pi030 – Uncharacterized protein C691.05c, Schizosaccharomyces pombe [O13621]

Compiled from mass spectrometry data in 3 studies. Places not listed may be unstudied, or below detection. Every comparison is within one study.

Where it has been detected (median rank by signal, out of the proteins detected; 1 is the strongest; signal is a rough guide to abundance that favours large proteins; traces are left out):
* cultured cells; #1700 of 3600 (1 study)

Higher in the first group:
* fission yeast p41-nmt1:slp1 cells grown in EMM; thiamine (5 h, slp1 repression) vs 0 h: 1.8× (n=4)
* fission yeast p41-nmt1:slp1 cells grown in EMM; thiamine (6 h, slp1 repression) vs 0 h: 2× (n=4)
* Schizosaccharomyces pombe whole-cell lysates; phosphate-free medium for 4 h vs before starvation: 1.5×
* Schizosaccharomyces pombe whole-cell lysates; phosphate-free medium for 8 h vs before starvation: 1.9×
* Schizosaccharomyces pombe whole-cell lysates; phosphate-free medium for 12 h vs before starvation: 1.9×
* Schizosaccharomyces pombe whole-cell lysates; phosphate-free medium for 24 h vs before starvation: 1.6×